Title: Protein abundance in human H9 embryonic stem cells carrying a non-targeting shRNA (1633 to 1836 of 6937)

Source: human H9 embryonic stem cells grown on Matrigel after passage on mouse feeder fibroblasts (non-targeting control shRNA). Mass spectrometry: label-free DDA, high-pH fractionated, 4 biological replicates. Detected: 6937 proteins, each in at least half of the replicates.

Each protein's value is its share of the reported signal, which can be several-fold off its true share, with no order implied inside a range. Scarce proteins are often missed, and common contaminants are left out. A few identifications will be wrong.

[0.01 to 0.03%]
{"gene": "ACAA1", "protein name": "3-ketoacyl-CoA thiolase, peroxisomal"}
{"gene": "ACOX3", "protein name": "Peroxisomal acyl-coenzyme A oxidase 3"}
{"gene": "ADAM10", "protein name": "Disintegrin and metalloproteinase domain-containing protein 10"}
{"gene": "ADD2", "protein name": "Beta-adducin"}
{"gene": "AKAP1", "protein name": "A-kinase anchor protein 1, mitochondrial"}
{"gene": "AKAP13", "protein name": "A-kinase anchor protein 13"}
{"gene": "ARL2", "protein name": "ADP-ribosylation factor-like protein 2"}
{"gene": "ARSL", "protein name": "Arylsulfatase L"}
{"gene": "ASH2L", "protein name": "Set1/Ash2 histone methyltransferase complex subunit ASH2"}
{"gene": "ATP5F1D", "protein name": "ATP synthase F(1) complex subunit delta, mitochondrial"}
{"gene": "ATP6V1C1", "protein name": "V-type proton ATPase subunit C 1"}
{"gene": "BTF3", "protein name": "Transcription factor BTF3"}
{"gene": "CAB39", "protein name": "Calcium-binding protein 39"}
{"gene": "CBX2", "protein name": "Chromobox protein homolog 2"}
{"gene": "CD2AP", "protein name": "CD2-associated protein"}
{"gene": "CDCA7L", "protein name": "Cell division cycle-associated 7-like protein"}
{"gene": "CDH2", "protein name": "Cadherin-2"}
{"gene": "CHD1", "protein name": "Chromodomain-helicase-DNA-binding protein 1"}
{"gene": "CIAPIN1", "protein name": "Anamorsin"}
{"gene": "COIL", "protein name": "Coilin"}
{"gene": "CPOX", "protein name": "Oxygen-dependent coproporphyrinogen-III oxidase, mitochondrial"}
{"gene": "CYFIP1", "protein name": "Cytoplasmic FMR1-interacting protein 1"}
{"gene": "DDI2", "protein name": "Protein DDI1 homolog 2"}
{"gene": "DHX16", "protein name": "Pre-mRNA-splicing factor ATP-dependent RNA helicase DHX16"}
{"gene": "DHX8", "protein name": "ATP-dependent RNA helicase DHX8"}
{"gene": "DLG1", "protein name": "Disks large homolog 1"}
{"gene": "DPF2", "protein name": "Zinc finger protein ubi-d4"}
{"gene": "EARS2", "protein name": "Nondiscriminating glutamyl-tRNA synthetase EARS2, mitochondrial"}
{"gene": "Edf1", "protein name": "Endothelial differentiation-related factor 1"}
{"gene": "EEF1E1", "protein name": "Eukaryotic translation elongation factor 1 epsilon-1"}
{"gene": "EPB41", "protein name": "Protein 4.1"}
{"gene": "EPCAM", "protein name": "Epithelial cell adhesion molecule"}
{"gene": "EXOSC4", "protein name": "Exosome complex component RRP41"}
{"gene": "EXOSC6", "protein name": "Exosome complex component MTR3"}
{"gene": "FDXR", "protein name": "NADPH:adrenodoxin oxidoreductase, mitochondrial"}
{"gene": "FKBP10", "protein name": "Peptidyl-prolyl cis-trans isomerase FKBP10"}
{"gene": "GFUS", "protein name": "GDP-L-fucose synthase"}
{"gene": "GLOD4", "protein name": "Glyoxalase domain-containing protein 4"}
{"gene": "GRB2", "protein name": "Growth factor receptor-bound protein 2"}
{"gene": "GRWD1", "protein name": "Glutamate-rich WD repeat-containing protein 1"}
{"gene": "GTF2F1", "protein name": "General transcription factor IIF subunit 1"}
{"gene": "H1-4", "protein name": "Histone H1.4"}
{"gene": "HBS1L", "protein name": "HBS1-like protein"}
{"gene": "HECTD1", "protein name": "E3 ubiquitin-protein ligase HECTD1"}
{"gene": "HIBCH", "protein name": "3-hydroxyisobutyryl-CoA hydrolase, mitochondrial"}
{"gene": "ILVBL", "protein name": "2-hydroxyacyl-CoA lyase 2"}
{"gene": "ITPR2", "protein name": "Inositol 1,4,5-trisphosphate-gated calcium channel ITPR2"}
{"gene": "KAT7", "protein name": "Histone acetyltransferase KAT7"}
{"gene": "KIF1A", "protein name": "Kinesin-like protein KIF1A"}
{"gene": "KIF23", "protein name": "Kinesin-like protein KIF23"}
{"gene": "KIF4A", "protein name": "Chromosome-associated kinesin KIF4A"}
{"gene": "KIF5C", "protein name": "Kinesin heavy chain isoform 5C"}
{"gene": "KIFBP", "protein name": "KIF-binding protein"}
{"gene": "KRI1", "protein name": "Protein KRI1 homolog"}
{"gene": "LAMTOR1", "protein name": "Ragulator complex protein LAMTOR1"}
{"gene": "LIN7C", "protein name": "Protein lin-7 homolog C"}
{"gene": "LMAN1", "protein name": "Protein ERGIC-53"}
{"gene": "LRRFIP1", "protein name": "Leucine-rich repeat flightless-interacting protein 1"}
{"gene": "MAP2K1", "protein name": "Dual specificity mitogen-activated protein kinase kinase 1"}
{"gene": "MAPRE2", "protein name": "Microtubule-associated protein RP/EB family member 2"}
{"gene": "MAT2B", "protein name": "Methionine adenosyltransferase 2 subunit beta"}
{"gene": "MED23", "protein name": "Mediator of RNA polymerase II transcription subunit 23"}
{"gene": "Mfap1a/Mfap1b", "protein name": "Microfibrillar-associated protein 1A"}
{"gene": "MFF", "protein name": "Mitochondrial fission factor"}
{"gene": "MFN2", "protein name": "Mitofusin-2"}
{"gene": "MGA", "protein name": "MAX gene-associated protein"}
{"gene": "MORF4L1", "protein name": "Mortality factor 4-like protein 1"}
{"gene": "MRPL17", "protein name": "Large ribosomal subunit protein bL17m"}
{"gene": "MRPL50", "protein name": "Large ribosomal subunit protein mL50"}
{"gene": "MRPS15", "protein name": "Small ribosomal subunit protein uS15m"}
{"gene": "MRPS25", "protein name": "Small ribosomal subunit protein mS25"}
{"gene": "MTAP", "protein name": "S-methyl-5'-thioadenosine phosphorylase"}
{"gene": "MYDGF", "protein name": "Myeloid-derived growth factor"}
{"gene": "NAA10", "protein name": "N-alpha-acetyltransferase 10"}
{"gene": "NCAPG", "protein name": "Condensin complex subunit 3"}
{"gene": "NDUFA10", "protein name": "NADH dehydrogenase [ubiquinone] 1 alpha subcomplex subunit 10, mitochondrial"}
{"gene": "NME3", "protein name": "Nucleoside diphosphate kinase 3"}
{"gene": "NOL7", "protein name": "U3 small nucleolar RNA-associated protein NOL7"}
{"gene": "NOSIP", "protein name": "Nitric oxide synthase-interacting protein"}
{"gene": "NUSAP1", "protein name": "Nucleolar and spindle-associated protein 1"}
{"gene": "ORC2", "protein name": "Origin recognition complex subunit 2"}
{"gene": "OXSR1", "protein name": "Serine/threonine-protein kinase OSR1"}
{"gene": "PACSIN3", "protein name": "Protein kinase C and casein kinase substrate in neurons protein 3"}
{"gene": "PAFAH1B1", "protein name": "Platelet-activating factor acetylhydrolase IB subunit beta"}
{"gene": "PCCA", "protein name": "Propionyl-CoA carboxylase alpha chain, mitochondrial"}
{"gene": "PDAP1", "protein name": "28 kDa heat- and acid-stable phosphoprotein"}
{"gene": "PDCD6", "protein name": "Programmed cell death protein 6"}
{"gene": "PDE12", "protein name": "2',5'-phosphodiesterase 12"}
{"gene": "PGM2", "protein name": "Phosphopentomutase"}
{"gene": "PPP3CA", "protein name": "Protein phosphatase 3 catalytic subunit alpha"}
{"gene": "PRIM1", "protein name": "DNA primase small subunit"}
{"gene": "PSMD4", "protein name": "26S proteasome non-ATPase regulatory subunit 4"}
{"gene": "PTPN11", "protein name": "Tyrosine-protein phosphatase non-receptor type 11"}
{"gene": "PTPRZ1", "protein name": "Receptor-type tyrosine-protein phosphatase zeta"}
{"gene": "RAB13", "protein name": "Ras-related protein Rab-13"}
{"gene": "RAB3GAP2", "protein name": "Rab3 GTPase-activating protein non-catalytic subunit"}
{"gene": "RACGAP1", "protein name": "Rac GTPase-activating protein 1"}
{"gene": "RBMXL1", "protein name": "RNA binding motif protein, X-linked-like-1"}
{"gene": "RHEB", "protein name": "GTP-binding protein Rheb"}
{"gene": "RMDN1", "protein name": "Regulator of microtubule dynamics protein 1"}
{"gene": "ROBO1", "protein name": "Roundabout homolog 1"}
{"gene": "RPF2", "protein name": "Ribosome production factor 2 homolog"}
{"gene": "RRP9", "protein name": "U3 small nucleolar RNA-interacting protein 2"}
{"gene": "SART3", "protein name": "Spliceosome associated factor 3, U4/U6 recycling protein"}
{"gene": "SDAD1", "protein name": "Protein SDA1 homolog"}
{"gene": "Sf3b4", "protein name": "Splicing factor 3B subunit 4"}
{"gene": "SKIC3", "protein name": "Superkiller complex protein 3"}
{"gene": "SLC4A7", "protein name": "Sodium bicarbonate cotransporter 3"}
{"gene": "SLC6A6", "protein name": "Sodium- and chloride-dependent taurine transporter"}
{"gene": "SNX6", "protein name": "Sorting nexin-6"}
{"gene": "SOX2", "protein name": "Transcription factor SOX-2"}
{"gene": "SPART", "protein name": "Spartin"}
{"gene": "SPEN", "protein name": "Msx2-interacting protein"}
{"gene": "STAU2", "protein name": "Double-stranded RNA-binding protein Staufen homolog 2"}
{"gene": "STRN", "protein name": "Striatin"}
{"gene": "STXBP2", "protein name": "Syntaxin-binding protein 2"}
{"gene": "SUGP1", "protein name": "SURP and G-patch domain-containing protein 1"}
{"gene": "SURF6", "protein name": "Surfeit locus protein 6"}
{"gene": "TFG", "protein name": "Protein TFG"}
{"gene": "TFIP11", "protein name": "Tuftelin-interacting protein 11"}
{"gene": "Tia1", "protein name": "Cytotoxic granule associated RNA binding protein TIA1"}
{"gene": "TIMM50", "protein name": "Mitochondrial import inner membrane translocase subunit TIM50"}
{"gene": "TMED7", "protein name": "Transmembrane emp24 domain-containing protein 7"}
{"gene": "TMEM214", "protein name": "Transmembrane protein 214"}
{"gene": "TUBG1", "protein name": "Tubulin gamma-1 chain"}
{"gene": "UBA6", "protein name": "Ubiquitin-like modifier-activating enzyme 6"}
{"gene": "UBQLN4", "protein name": "Ubiquilin-4"}
{"gene": "UFL1", "protein name": "E3 UFM1-protein ligase 1"}
{"gene": "UNG", "protein name": "Uracil-DNA glycosylase"}
{"gene": "UQCRB", "protein name": "Cytochrome b-c1 complex subunit 7"}
{"gene": "USP11", "protein name": "Ubiquitin carboxyl-terminal hydrolase 11"}
{"gene": "USP8", "protein name": "Ubiquitin carboxyl-terminal hydrolase 8"}
{"gene": "UTP11", "protein name": "Probable U3 small nucleolar RNA-associated protein 11"}
{"gene": "VAMP8", "protein name": "Vesicle-associated membrane protein 8"}
{"gene": "VDAC1", "protein name": "Non-selective voltage-gated ion channel VDAC1"}
{"gene": "VPS13A", "protein name": "Intermembrane lipid transfer protein VPS13A"}
{"gene": "VPS45", "protein name": "Vacuolar protein sorting-associated protein 45"}
{"gene": "WDR44", "protein name": "WD repeat-containing protein 44"}
{"gene": "WTAP", "protein name": "Pre-mRNA-splicing regulator WTAP"}

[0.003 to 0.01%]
{"gene name": "AACS", "name": "Acetoacetyl-CoA synthetase"}
{"gene name": "ACOT7", "name": "Cytosolic acyl coenzyme A thioester hydrolase"}
{"gene name": "AGL", "name": "Glycogen debranching enzyme"}
{"gene name": "AIMP2", "name": "Aminoacyl tRNA synthase complex-interacting multifunctional protein 2"}
{"gene name": "ATP2A2", "name": "Sarcoplasmic/endoplasmic reticulum calcium ATPase 2"}
{"gene name": "ATP6V0D1", "name": "V-type proton ATPase subunit d 1"}
{"gene name": "BOLA2", "name": "BolA-like protein 2"}
{"gene name": "CDKAL1", "name": "Threonylcarbamoyladenosine tRNA methylthiotransferase"}
{"gene name": "CHP1", "name": "Calcineurin B homologous protein 1"}
{"gene name": "CLPP", "name": "ATP-dependent Clp protease proteolytic subunit, mitochondrial"}
{"gene name": "COPS6", "name": "COP9 signalosome complex subunit 6"}
{"gene name": "COPS8", "name": "COP9 signalosome complex subunit 8"}
{"gene name": "CORO1B", "name": "Coronin-1B"}
{"gene name": "CPSF4", "name": "Cleavage and polyadenylation specificity factor subunit 4"}
{"gene name": "CRK", "name": "Adapter molecule crk"}
{"gene name": "CWC22", "name": "Pre-mRNA-splicing factor CWC22 homolog"}
{"gene name": "DBNL", "name": "Drebrin-like protein"}
{"gene name": "DDAH2", "name": "Putative hydrolase DDAH2"}
{"gene name": "DDRGK1", "name": "DDRGK domain-containing protein 1"}
{"gene name": "DDX28", "name": "Probable ATP-dependent RNA helicase DDX28"}
{"gene name": "DHFR", "name": "Dihydrofolate reductase"}
{"gene name": "DHX33", "name": "ATP-dependent RNA helicase DHX33"}
{"gene name": "DOCK7", "name": "Dedicator of cytokinesis protein 7"}
{"gene name": "EIF2AK4", "name": "eIF-2-alpha kinase GCN2"}
{"gene name": "ENO2", "name": "Gamma-enolase"}
{"gene name": "FTH1", "name": "Ferritin heavy chain"}
{"gene name": "GEMIN4", "name": "Gem-associated protein 4"}
{"gene name": "GTPBP10", "name": "GTP-binding protein 10"}
{"gene name": "HINT2", "name": "Adenosine 5'-monophosphoramidase HINT2"}
{"gene name": "HSD17B7", "name": "3-keto-steroid reductase/17-beta-hydroxysteroid dehydrogenase 7"}
{"gene name": "INTS4", "name": "Integrator complex subunit 4"}
{"gene name": "KIF2A", "name": "Kinesin-like protein KIF2A"}
{"gene name": "KNTC1", "name": "Kinetochore-associated protein 1"}
{"gene name": "LPCAT3", "name": "Lysophospholipid acyltransferase 5"}
{"gene name": "LYN", "name": "Tyrosine-protein kinase Lyn"}
{"gene name": "MRM3", "name": "rRNA methyltransferase 3, mitochondrial"}
{"gene name": "NCSTN", "name": "Nicastrin"}
{"gene name": "NDC80", "name": "Kinetochore protein NDC80 homolog"}
{"gene name": "NDUFS4", "name": "NADH dehydrogenase [ubiquinone] iron-sulfur protein 4, mitochondrial"}
{"gene name": "NOP10", "name": "H/ACA ribonucleoprotein complex subunit 3"}
{"gene name": "OCLN", "name": "Occludin"}
{"gene name": "Pfn2", "name": "Profilin-2"}
{"gene name": "PHIP", "name": "PH-interacting protein"}
{"gene name": "PPIH", "name": "Peptidyl-prolyl cis-trans isomerase H"}
{"gene name": "PROM1", "name": "Prominin-1"}
{"gene name": "PTK2", "name": "Focal adhesion kinase 1"}
{"gene name": "PTPRF", "name": "Receptor-type tyrosine-protein phosphatase F"}
{"gene name": "PUM3", "name": "Pumilio homolog 3"}
{"gene name": "RIDA", "name": "2-iminobutanoate/2-iminopropanoate deaminase"}
{"gene name": "ROR1", "name": "Inactive tyrosine-protein kinase transmembrane receptor ROR1"}
{"gene name": "SBDS", "name": "Ribosome maturation protein SBDS"}
{"gene name": "SCAF11", "name": "Protein SCAF11"}
{"gene name": "SCAF4", "name": "SR-related and CTD-associated factor 4"}
{"gene name": "SDHB", "name": "Succinate dehydrogenase [ubiquinone] iron-sulfur subunit, mitochondrial"}
{"gene name": "SF3B5", "name": "Splicing factor 3B subunit 5"}
{"gene name": "SHPK", "name": "Sedoheptulokinase"}
{"gene name": "SLC7A3", "name": "Cationic amino acid transporter 3"}
{"gene name": "Smap", "name": "Small acidic protein"}
{"gene name": "THOP1", "name": "Thimet oligopeptidase"}
{"gene name": "Tial1", "name": "Nucleolysin TIAR"}
{"gene name": "TOMM22", "name": "Mitochondrial import receptor subunit TOM22 homolog"}
{"gene name": "TXNDC9", "name": "Thioredoxin domain-containing protein 9"}
{"gene name": "UBE2S", "name": "Ubiquitin-conjugating enzyme E2 S"}
{"gene name": "UBLCP1", "name": "Ubiquitin-like domain-containing CTD phosphatase 1"}
{"gene name": "YES1", "name": "Tyrosine-protein kinase Yes"}